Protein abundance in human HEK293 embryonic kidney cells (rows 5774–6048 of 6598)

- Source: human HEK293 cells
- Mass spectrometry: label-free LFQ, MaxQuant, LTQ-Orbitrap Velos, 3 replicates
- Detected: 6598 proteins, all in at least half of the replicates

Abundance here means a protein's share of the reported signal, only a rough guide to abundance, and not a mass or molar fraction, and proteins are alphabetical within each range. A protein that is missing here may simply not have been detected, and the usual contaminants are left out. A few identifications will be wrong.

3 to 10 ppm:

| gene | description |
| --- | --- |
| ABCA3 | Phospholipid-transporting ATPase ABCA3 |
| AEBP2 | Zinc finger protein AEBP2 |
| AKAP5 | A-kinase anchor protein 5 |
| ALKBH1 | Nucleic acid dioxygenase ALKBH1 |
| ALMS1 | Centrosome-associated protein ALMS1 |
| AMD1 | S-adenosylmethionine decarboxylase proenzyme |
| AMPH | Amphiphysin |
| AP1M2 | AP-1 complex subunit mu-2 |
| AP4E1 | AP-4 complex subunit epsilon-1 |
| AP4S1 | AP-4 complex subunit sigma-1 |
| ARFRP1 | ADP-ribosylation factor-related protein 1 |
| ARHGAP45 | Rho GTPase-activating protein 45 |
| ARHGEF26 | Rho guanine nucleotide exchange factor 26 |
| ARL14EP | ARL14 effector protein |
| ARMCX2 | Armadillo repeat-containing X-linked protein 2 |
| ATP9B | Probable phospholipid-transporting ATPase IIB |
| B3GAT3 | Galactosylgalactosylxylosylprotein 3-beta-glucuronosyltransferase 3 |
| B4DWA9 | cDNA FLJ57214, highly similar to TBC1 domain family member 22A |
| BAG1 | BAG family molecular chaperone regulator 1 |
| BCL2L1 | Bcl-2-like protein 1 |
| BIN3 | Bridging integrator 3 |
| BRPF3 | Bromodomain and PHD finger-containing protein 3 |
| BTN2A1 | Butyrophilin subfamily 2 member A1 |
| C19orf53 | Leydig cell tumor 10 kDa protein homolog |
| C1orf122 | Uncharacterized protein C1orf122 |
| CAMK1D | Calcium/calmodulin-dependent protein kinase type 1D |
| CAMK4 | Calcium/calmodulin-dependent protein kinase type IV |
| CASC3 | Protein CASC3 |
| CAV2 | Caveolin-2 |
| CBLB | E3 ubiquitin-protein ligase CBL-B |
| CD276 | CD276 antigen |
| CDYL | Chromodomain Y-like protein |
| CENPB | Major centromere autoantigen B |
| CEP162 | Centrosomal protein of 162 kDa |
| CLCN7 | H(+)/Cl(-) exchange transporter 7 |
| CLOCK | Circadian locomoter output cycles protein kaput |
| CNTNAP1 | Contactin-associated protein 1 |
| CPTP | Ceramide-1-phosphate transfer protein |
| CRELD1 | Protein disulfide isomerase CRELD1 |
| CTDNEP1 | CTD nuclear envelope phosphatase 1 |
| CTDSPL | CTD small phosphatase-like protein |
| CTU1 | Cytoplasmic tRNA 2-thiolation protein 1 |
| CUL7 | Cullin-7 |
| DAPK1 | Death-associated protein kinase 1 |
| DCAF5 | DDB1- and CUL4-associated factor 5 |
| DCLK1 | Serine/threonine-protein kinase DCLK1 |
| DDHD2 | Triacylglycerol hydrolase DDHD2 |
| DHRS1 | Dehydrogenase/reductase SDR family member 1 |
| DIP2A | Disco-interacting protein 2 homolog A |
| DMAC2 | Distal membrane-arm assembly complex protein 2 |
| DMAC2L | ATP synthase subunit s, mitochondrial |
| DNAAF2 | Protein kintoun |
| DOLPP1 | Dolichyldiphosphatase 1 |
| EAF1 | ELL-associated factor 1 |
| EDEM1 | ER degradation-enhancing alpha-mannosidase-like protein 1 |
| EDEM3 | ER degradation-enhancing alpha-mannosidase-like protein 3 |
| EGLN1 | Egl nine homolog 1 |
| EHBP1L1 | EH domain-binding protein 1-like protein 1 |
| ELP6 | Elongator complex protein 6 |
| EPHA7 | Ephrin type-A receptor 7 |
| EPHB2 | Ephrin type-B receptor 2 |
| EPS8L2 | Epidermal growth factor receptor kinase substrate 8-like protein 2 |
| ERICH1 | Glutamate-rich protein 1 |
| EVL | Ena/VASP-like protein |
| EXT2 | Exostosin-2 |
| FAM98C | Protein FAM98C |
| FBH1 | F-box DNA helicase 1 |
| FGD4 | FYVE, RhoGEF and PH domain-containing protein 4 |
| FZD6 | Frizzled-6 |
| GIT2 | ARF GTPase-activating protein GIT2 |
| GLRX | Glutaredoxin-1 |
| GM2A | Ganglioside GM2 activator |
| GPALPP1 | GPALPP motifs-containing protein 1 |
| GPCPD1 | Glycerophosphocholine phosphodiesterase GPCPD1 |
| GRAMD4 | GRAM domain-containing protein 4 |
| GXYLT1 | Glucoside xylosyltransferase 1 |
| HJURP | Holliday junction recognition protein |
| HMBOX1 | Homeobox-containing protein 1 |
| HOMER2 | Homer protein homolog 2 |
| HYI | Putative hydroxypyruvate isomerase |
| INSR | Insulin receptor |
| ISCU | Iron-sulfur cluster assembly enzyme ISCU |
| ITGA6 | Integrin alpha-6 |
| JMJD4 | 2-oxoglutarate and iron-dependent oxygenase JMJD4 |
| JUN | Transcription factor Jun |
| KAT14 | Cysteine-rich protein 2-binding protein |
| KCTD9 | BTB/POZ domain-containing protein KCTD9 |
| KIAA1217 | Sickle tail protein homolog |
| KIAA2013 | Uncharacterized protein KIAA2013 |
| KNSTRN | Small kinetochore-associated protein |
| KRIT1 | Krev interaction trapped protein 1 |
| LIMCH1 | LIM and calponin homology domains-containing protein 1 |
| LIN37 | Protein lin-37 homolog |
| LIPE | Hormone-sensitive lipase |
| LMBR1 | Limb region 1 protein homolog |
| LSM3 | U6 snRNA-associated Sm-like protein LSm3 |
| LYRM4 | LYR motif-containing protein 4 |
| LZTR1 | Leucine-zipper-like transcriptional regulator 1 |
| MAX | Protein max |
| MBOAT2 | Membrane-bound glycerophospholipid O-acyltransferase 2 |
| MCM8 | DNA helicase MCM8 |
| MCUR1 | Mitochondrial calcium uniporter regulator 1 |
| MED8 | Mediator of RNA polymerase II transcription subunit 8 |
| METTL14 | N(6)-adenosine-methyltransferase non-catalytic subunit METTL14 |
| MFF | Mitochondrial fission factor |
| MGAT1 | Alpha-1,3-mannosyl-glycoprotein 2-beta-N-acetylglucosaminyltransferase |
| MIDEAS | Mitotic deacetylase-associated SANT domain protein |
| MIS18BP1 | Mis18-binding protein 1 |
| MRPS18C | Small ribosomal subunit protein bS18m |
| MRTFA | Myocardin-related transcription factor A |
| MTG1 | Mitochondrial ribosome-associated GTPase 1 |
| MTIF3 | Translation initiation factor IF-3, mitochondrial |
| MYO19 | Unconventional myosin-XIX |
| NAA80 | N-alpha-acetyltransferase 80 |
| NAGLU | Alpha-N-acetylglucosaminidase |
| NARF | Nuclear prelamin A recognition factor |
| NDUFAF7 | Protein arginine methyltransferase NDUFAF7, mitochondrial |
| NEK4 | Serine/threonine-protein kinase Nek4 |
| NFKBIB | NF-kappa-B inhibitor beta |
| NOL3 | Nucleolar protein 3 |
| NOTCH2 | Neurogenic locus notch homolog protein 2 |
| NR2F6 | Nuclear receptor subfamily 2 group F member 6 |
| OCC1 | Overexpressed in colon carcinoma 1 protein |
| OPLAH | 5-oxoprolinase |
| ORMDL2 | ORM1-like protein 2 |
| OSBPL5 | Oxysterol-binding protein-related protein 5 |
| PANK3 | Pantothenate kinase 3 |
| PARL | Presenilin-associated rhomboid-like protein, mitochondrial |
| PARP12 | Protein mono-ADP-ribosyltransferase PARP12 |
| PDLIM3 | PDZ and LIM domain protein 3 |
| PEX16 | Peroxisomal membrane protein PEX16 |
| PIGX | GPI alpha-1,4-mannosyltransferase I, stabilizing subunit |
| PKD2 | Polycystin-2 |
| PLCB1 | 1-phosphatidylinositol 4,5-bisphosphate phosphodiesterase beta-1 |
| PMF1 | Polyamine-modulated factor 1 |
| PODXL | Podocalyxin |
| POLG2 | DNA polymerase subunit gamma-2 |
| POLR2J/POLR2J2/POLR2J3 | DNA-directed RNA polymerase II subunit RPB11-a |
| POMGNT1 | Protein O-linked-mannose beta-1,2-N-acetylglucosaminyltransferase 1 |
| POU3F2 | POU domain, class 3, transcription factor 2 |
| PPP1R14B | Protein phosphatase 1 regulatory subunit 14B |
| PPP3CC | Serine/threonine-protein phosphatase 2B catalytic subunit gamma isoform |
| PRDM2 | PR domain zinc finger protein 2 |
| PROCR | Endothelial protein C receptor |
| PRR12 | Proline-rich protein 12 |
| PTEN | Phosphatidylinositol 3,4,5-trisphosphate 3-phosphatase and dual-specificity protein phosphatase PTEN |
| PTK2B | Protein-tyrosine kinase 2-beta |
| PTP4A1 | Protein tyrosine phosphatase type IVA 1 |
| PTPMT1 | Phosphatidylglycerophosphatase and protein-tyrosine phosphatase 1 |
| PTPN12 | Tyrosine-protein phosphatase non-receptor type 12 |
| R3HDM4 | R3H domain-containing protein 4 |
| RAB27A | Ras-related protein Rab-27A |
| RAB34 | Ras-related protein Rab-34 |
| RAB3IP | Rab-3A-interacting protein |
| RBKS | Ribokinase |
| RETREG3 | Reticulophagy regulator 3 |
| RIC8B | Chaperone Ric-8B |
| RMDN2 | Regulator of microtubule dynamics protein 2 |
| RMI1 | RecQ-mediated genome instability protein 1 |
| ROR1 | Inactive tyrosine-protein kinase transmembrane receptor ROR1 |
| RTN1 | Reticulon-1 |
| RXRA/RXRG | Retinoic acid receptor RXR-alpha |
| SAP130 | Histone deacetylase complex subunit SAP130 |
| SASH1 | SAM and SH3 domain-containing protein 1 |
| SATB1 | DNA-binding protein SATB1 |
| SCAPER | S phase cyclin A-associated protein in the endoplasmic reticulum |
| SEC14L1 | SEC14-like protein 1 |
| SEC14L2 | Putative uncharacterized protein SEC14L2 |
| SERAC1 | Protein SERAC1 |
| SFT2D3 | Vesicle transport protein SFT2C |
| SIRT5 | NAD-dependent protein deacylase sirtuin-5, mitochondrial |
| SLAIN2 | SLAIN motif-containing protein 2 |
| SLC25A25 | Mitochondrial adenyl nucleotide antiporter SLC25A25 |
| SLC30A5 | Proton-coupled zinc antiporter SLC30A5 |
| SLC35F6 | Solute carrier family 35 member F6 |
| SLC39A10 | Zinc transporter ZIP10 |
| SLIT2 | Slit homolog 2 protein |
| SMPD1 | Sphingomyelin phosphodiesterase |
| SNCA | Alpha-synuclein |
| SNTB1 | Beta-1-syntrophin |
| SPHK2 | Sphingosine kinase 2 |
| SPIRE1 | Protein spire homolog 1 |
| SSH2 | Protein phosphatase Slingshot homolog 2 |
| SSH3 | Protein phosphatase Slingshot homolog 3 |
| STAT6 | Signal transducer and activator of transcription 6 |
| STX10 | Syntaxin-10 |
| STX6 | Syntaxin-6 |
| TBC1D10A | TBC1 domain family member 10A |
| TBC1D17 | TBC1 domain family member 17 |
| TBL1X/TBL1Y | F-box-like/WD repeat-containing protein TBL1X |
| TCEAL1 | Transcription elongation factor A protein-like 1 |
| TCF3 | Transcription factor E2-alpha |
| TGFBI | Transforming growth factor-beta-induced protein ig-h3 |
| TIMM10B | Mitochondrial import inner membrane translocase subunit Tim10 B |
| TM2D3 | TM2 domain-containing protein 3 |
| TMBIM6 | Bax inhibitor 1 |
| TMEM120A | Transmembrane protein 120A |
| TMEM135 | Transmembrane protein 135 |
| TMEM165 | Putative divalent cation/proton antiporter TMEM165 |
| TMEM50B | Transmembrane protein 50B |
| TMEM63B | Mechanosensitive cation channel TMEM63B |
| TNC | Tenascin |
| TP53I11 | Tumor protein p53-inducible protein 11 |
| TRIM5 | Tripartite motif-containing protein 5 |
| TSTD2 | Thiosulfate sulfurtransferase/rhodanese-like domain-containing protein 2 |
| TULP3 | Tubby-related protein 3 |
| TXNDC16 | Thioredoxin domain-containing protein 16 |
| TYK2 | Non-receptor tyrosine-protein kinase TYK2 |
| UBA52 | Ubiquitin-ribosomal protein eL40 fusion protein |
| USP33 | Ubiquitin carboxyl-terminal hydrolase 33 |
| UXS1 | UDP-glucuronic acid decarboxylase 1 |
| XPR1 | Solute carrier family 53 member 1 |
| ZC2HC1A | Zinc finger C2HC domain-containing protein 1A |
| ZFHX3 | Zinc finger homeobox protein 3 |
| ZNF121 | Zinc finger protein 121 |
| ZNF14 | Zinc finger protein 14 |
| ZNF217 | Zinc finger protein 217 |
| ZNF618 | Zinc finger protein 618 |
| ZNHIT2 | Zinc finger HIT domain-containing protein 2 |

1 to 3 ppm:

| gene | protein name |
| --- | --- |
| ABCD1 | ATP-binding cassette sub-family D member 1 |
| ARGLU1 | Arginine and glutamate-rich protein 1 |
| ARHGAP21 | Rho GTPase-activating protein 21 |
| CDKN1B | Cyclin-dependent kinase inhibitor 1B |
| CEP85 | Centrosomal protein of 85 kDa |
| DCP1B | mRNA-decapping enzyme 1B |
| DGLUCY | D-glutamate cyclase, mitochondrial |
| FAM111B | Serine protease FAM111B |
| FAM83B | Protein FAM83B |
| GALNT3 | Polypeptide N-acetylgalactosaminyltransferase 3 |
| HRAS | GTPase HRas |
| HSPG2 | Basement membrane-specific heparan sulfate proteoglycan core protein |
| KIAA0319L | Dyslexia-associated protein KIAA0319-like protein |
| KIAA1143 | Uncharacterized protein KIAA1143 |
| KLHL42 | Kelch-like protein 42 |
| LEF1 | Lymphoid enhancer-binding factor 1 |
| LENG1 | Leukocyte receptor cluster member 1 |
| LRRC42 | Leucine-rich repeat-containing protein 42 |
| MAGED4 | Melanoma-associated antigen D4 |
| METTL26 | Methyltransferase-like 26 |
| MLKL | Mixed lineage kinase domain-like protein |
| MRGBP | MRG/MORF4L-binding protein |
| MRPS18A | Large ribosomal subunit protein mL66 |
| MTBP | Mdm2-binding protein |
| MTG2 | Mitochondrial ribosome-associated GTPase 2 |
| NAAA | N-acylethanolamine-hydrolyzing acid amidase |
| OSBP2 | Oxysterol-binding protein 2 |
| PACSIN1 | Protein kinase C and casein kinase substrate in neurons protein 1 |
| PAGR1 | PAXIP1-associated glutamate-rich protein 1 |
| PECAM1 | Platelet endothelial cell adhesion molecule |
| PEX7 | Peroxisomal targeting signal 2 receptor |
| PIAS4 | E3 SUMO-protein ligase PIAS4 |
| PLD2 | Phospholipase D2 |
| PPP2R3A | Serine/threonine-protein phosphatase 2A regulatory subunit B'' subunit alpha |
| PRKAG2 | 5'-AMP-activated protein kinase subunit gamma-2 |
| RASA3 | Ras GTPase-activating protein 3 |
| RBM47 | RNA-binding protein 47 |
| RLF | Zinc finger protein Rlf |
| SARDH | Sarcosine dehydrogenase, mitochondrial |
| SGMS1 | Phosphatidylcholine:ceramide cholinephosphotransferase 1 |
| SHROOM2 | Protein Shroom2 |
| SMAD3 | Mothers against decapentaplegic homolog 3 |
| SMTN | Smoothelin |
| SNTA1 | Alpha-1-syntrophin |
| SNX11 | Sorting nexin-11 |
| TRIM65 | E3 ubiquitin-protein ligase TRIM65 |
| TTPAL | Alpha-tocopherol transfer protein-like |
| UBE3B | Ubiquitin-protein ligase E3B |
| VLDLR | Very low-density lipoprotein receptor |
| WDR20 | WD repeat-containing protein 20 |
| WRAP73 | WD repeat-containing protein WRAP73 |
| ZBED1 | E3 SUMO-protein ligase ZBED1 |
| ZEB1 | Zinc finger E-box-binding homeobox 1 |
| ZNF579 | Zinc finger protein 579 |
| ZNF609 | Zinc finger protein 609 |
| ZRSR2 | U2 small nuclear ribonucleoprotein auxiliary factor 35 kDa subunit-related protein 2 |